C4B63_3g1120 ARMET C-terminal domain-containing protein, Trypanosoma cruzi

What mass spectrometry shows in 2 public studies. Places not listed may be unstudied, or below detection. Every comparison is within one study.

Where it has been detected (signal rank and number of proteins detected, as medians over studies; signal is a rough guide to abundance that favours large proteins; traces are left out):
• cultured cells (Trypanosoma cruzi with Rattus norvegicus): no. 380 of 3100 (1 study)
• trypomastigotes: no. 420 of 2300 (1 study)
• cultured cells: no. 1000 of 3200 (1 study)

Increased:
• Trypanosoma cruzi Sylvio X10 amastigotes purified from infected H9-C2 cardiomyocyte cultures vs Trypanosoma cruzi Sylvio X10 epimastigotes from axenic culture; amastigotes vs epimastigotes: 2.6-fold (n=4)
• Trypanosoma cruzi Sylvio X10 cell culture-derived trypomastigotes from infected H9-C2 cardiomyocyte cultures vs Trypanosoma cruzi Sylvio X10 epimastigotes from axenic culture; cell-derived trypomastigotes vs epimastigotes: 2.5-fold (n=4)